**SAOUHSC_02683, Assimilatory nitrite reductase, Staphylococcus aureus**

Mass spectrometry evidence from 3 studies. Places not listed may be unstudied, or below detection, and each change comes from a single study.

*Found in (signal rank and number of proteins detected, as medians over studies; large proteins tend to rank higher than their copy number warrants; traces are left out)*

* cultured cells [#890 of 1600 (2 studies, 750 to 1000)]

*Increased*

* Staphylococcus aureus USA300 JE2 strains grown in Mueller-Hinton broth | monensin-resistant mutant 2 vs susceptible parent strain | 2.7-fold (n=2)
* Staphylococcus aureus USA300 JE2 strains grown in Mueller-Hinton broth | monensin-resistant mutant 3 vs susceptible parent strain | 1.4-fold (n=2)
* Staphylococcus aureus NCTC 8325 cultures in stationary growth phase | 3.13 µM I16 vs DMSO, stationary phase | 1.6-fold (n=3)

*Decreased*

* Staphylococcus aureus NCTC 8325 cells grown in B medium | sorafenib-resistant isolate (3rd) vs wild type | 1.6-fold (n=4)